Mapk12 – Mitogen-activated protein kinase 12 in Mus musculus [O08911]

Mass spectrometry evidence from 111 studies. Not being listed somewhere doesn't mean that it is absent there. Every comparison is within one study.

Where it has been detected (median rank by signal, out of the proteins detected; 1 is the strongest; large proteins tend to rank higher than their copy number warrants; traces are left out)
  rectus femoris muscle — no. 340 of 2700 (1 study)
  liver sinusoidal endothelial cells — no. 690 of 6500 (1 study)
  soleus muscle — no. 590 of 4200 (7 studies, 300 to 1100)
  quadriceps muscle — no. 540 of 3100 (3 studies, 370 to 1500)
  gastrocnemius muscle — no. 550 of 2700 (7 studies, 310 to 800)
  extensor digitorum longus muscle — no. 660 of 3400 (2 studies, 650 to 680)
  skeletal muscle — no. 700 of 3200 (14 studies, middle half 590 to 970)
  liver endothelial cells — no. 820 of 4100 (1 study)
  tibialis anterior muscle — no. 610 of 2000 (3 studies, 480 to 1200)
  triceps brachii muscle — no. 630 of 2000 (1 study)
  diaphragm — no. 1200 of 6100 (1 study)
  glomeruli — no. 1500 of 9700 (1 study)
  glomerular endothelial cells — no. 1100 of 4000 (1 study)
  flexor digitorum brevis muscle — no. 700 of 1700 (1 study)
  muscle — no. 1400 of 3500 (2 studies, 1100 to 1600)
  cancer-associated fibroblasts — no. 1700 of 5500 (1 study)
  left atrium — no. 1800 of 5300 (2 studies, 1100 to 2500)
  kidney glomerulus — no. 2400 of 8800 (1 study)
  right atrium — no. 1900 of 5500 (2 studies, 1100 to 2800)
  muscle-tendon junction — no. 1600 of 3400 (1 study)
  cardiomyocytes — no. 2100 of 5800 (2 studies, 2100 to 2200)
  heart left ventricle — no. 2200 of 5000 (3 studies, 2100 to 2900)
  ML-1 cells — no. 2800 of 7000 (1 study)
  bEnd.3 cells — no. 2500 of 5300 (2 studies, 2400 to 2500)
  bone marrow — no. 2700 of 6200 (1 study)
  lung — no. 2800 of 6500 (12 studies, middle half 2500 to 3500)
  brown adipose tissue — no. 2600 of 5400 (4 studies, 2200 to 5100)
  retinal progenitor cells — no. 2700 of 4700 (1 study)
  Ba/F3 cells — no. 2800 of 5300 (2 studies, 1800 to 3800)
  adipose tissue — no. 3200 of 6500 (1 study)
  left ventricle — no. 2800 of 4900 (4 studies, 1400 to 3200)
  heart — no. 2800 of 4900 (10 studies, middle half 2400 to 3300)
  C2C12 cells — no. 3700 of 7200 (1 study)
  B cells — no. 3400 of 6000 (1 study)
  right ventricle — no. 3100 of 4900 (3 studies, 1400 to 3100)
  subcutaneous white adipose tissue — no. 3500 of 6100 (3 studies, 3400 to 4600)
  B16-F10 cells — no. 3900 of 7400 (1 study)
  LLC cells — no. 3300 of 5500 (1 study)
  CD8+ T cells — no. 4000 of 7700 (1 study)
  Th2 cells — no. 3800 of 7100 (1 study)
  lung fibroblasts — no. 3900 of 7100 (1 study)
  gonadal adipose tissue — no. 3700 of 6400 (1 study)
  E0771 cells — no. 3600 of 6000 (1 study)
  brain endothelial cells — no. 4000 of 7200 (1 study)
  sciatic nerve — no. 3900 of 6800 (2 studies, 3700 to 4100)
  spermatogonia — no. 4100 of 7300 (1 study)
  spinal cord stem cell cultures — no. 4400 of 7700 (1 study)
  liver — no. 4800 of 8700 (4 studies, 4500 to 5700)
  embryonic fibroblasts — no. 4200 of 6500 (1 study)
  MH22a cells — no. 4300 of 6300 (1 study)
  posterior presomitic mesoderm — no. 4600 of 7400 (1 study)
  kidney — no. 4600 of 7400 (4 studies, 4000 to 5500)
  anterior presomitic mesoderm — no. 4900 of 7500 (1 study)
  subcutaneous adipose tissue — no. 5400 of 8700 (1 study)
  spleen — no. 5300 of 8300 (3 studies, 3100 to 5300)
  visceral adipose tissue — no. 5400 of 8700 (1 study)
  thoracic aorta — no. 5200 of 7900 (1 study)
  somites — no. 5400 of 7800 (1 study)
  brain — no. 6400 of 11000 (1 study)

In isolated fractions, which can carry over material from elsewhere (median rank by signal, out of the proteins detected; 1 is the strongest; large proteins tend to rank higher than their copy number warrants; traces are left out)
  skeletal muscle, cytosol — no. 330 of 1500 (1 study)
  gastrocnemius muscle, soluble fraction — no. 600 of 4300 (1 study)
  skeletal muscle, soluble fraction — no. 910 of 3100 (1 study)
  small intestinal epithelial cells, cytosol — no. 1200 of 4900 (1 study)
  brain microvessels, microvascular fragments — no. 2500 of 9100 (1 study)

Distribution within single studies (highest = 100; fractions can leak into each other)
  glomerular endothelial cells 100, mesangial cells 8
  kidney 100, liver 66, brain 51
  skeletal muscle 100, lung 10, heart 9, bone marrow 8, down to large intestine 2
  fractions of neural stem cells: whole 100, cytosol 73, nucleus 9

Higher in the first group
  mouse CD8 T cells activated and expanded in culture for 8 days | SGC-0946 vs DMSO | 1.9x (n=4)
  NP-40 soluble fraction of left ventricles of 14-17 week old mice | Rbm20 P635L knock-in vs wild type | 1.5x (n=6)
  NP-40 soluble fraction of left ventricles of 14-17 week old mice | Rbm20 R636Q knock-in vs wild type | 1.5x (n=6)
  quiescent primary lung fibroblasts from mice, grown to confluence in culture | 32 °C vs 37 °C, both in 350 mOsm/l medium | 1.3x (n=2)

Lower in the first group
  primary B cells from mouse lymph nodes, activated in culture | LPS + IL-4 stimulation vs naive | 1.5x (n=3)
  primary B cells from mouse lymph nodes | activated vs naive | 3.5x (n=3)
  CD19+ B cells sorted from lymph nodes of adult C57BL/6 mice | LPS and IL-4 (24 h) vs naive | 1.5x (n=3)
  B cells purified from lymph nodes of adult C57BL/6 mice | anti-CD40 (40 h) vs naive | 2.2x (n=3)
  B cells purified from lymph nodes of adult C57BL/6 mice | anti-CD40 + IL-4 (40 h) vs naive | 8.2x (n=3)
  B cells purified from lymph nodes of adult C57BL/6 mice | anti-IgM (40 h) vs naive | 15x (n=3)
  B cells purified from lymph nodes of adult C57BL/6 mice | anti-IgM + anti-CD40 (40 h) vs naive | 24x (n=3); this study has 2 more such comparisons
  gastrocnemius muscle of adult male mice | COX10 knockout vs wild type | 1.8x (n=3)
  livers of adult female mice after 24 h fasting | hepatocyte Tsc1 knockout with RagA GTP vs wild type | 1.5x (n=4)
  mouse embryonic fibroblast (MEF) cells | osmotic stress (sucrose 450 mosm/L, 24 h) vs control medium, both Bpgm knockdown | quantified only in siBPGM control (n=5)
  right ventricle of mice | Pkp2 conditional knockout vs control | 1.3x (n=5)
  right ventricle of adult mice | high-fat diet, L-NAME and chronic hypoxia vs standard chow diet | 1.7x (n=4)
  subcutaneous white adipose tissue of adult male C57BL/6 mice | high-fat diet vs control diet | 1.8x (n=6)
  subcutaneous white adipose tissue of adult male C57BL/6 mice | high-fat diet in low responders vs control diet | 2.4x (n=5)

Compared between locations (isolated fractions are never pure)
  Mus musculus | kidney vs brain | 1.9x higher (n=2)
  heart tissue of mice | left atrium vs left ventricle | 2x higher (n=3)
  Mus musculus | mesangial cells vs endothelial cells | 12x lower (n=5)
  mouse neural stem cells | nucleus vs whole cell input | 9.3x lower (n=4)
  mouse neural stem cells | nucleus vs cytosol | 8.2x lower (n=4)
  Mus musculus | podocytes vs endothelial cells | 21x lower (n=5)
  soleus muscle of mice, dissected into parts | tendon vs muscle-tendon junction | 2.6x lower (n=4)

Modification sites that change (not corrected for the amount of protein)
  Y185 phosphorylation (O08911): quiescent primary lung fibroblasts from mice, grown to confluence in culture | 450 mOsm/l medium vs 350 mOsm/l control, both at 37 °C | 1.3x higher (n=2)
  Y185 phosphotyrosine (O08911): mouse NMuMG mammary epithelial cells stably expressing the indicated construct | Fgfr2 lacking exon 18 vs full-length Fgfr2 | 6.7x lower (n=3)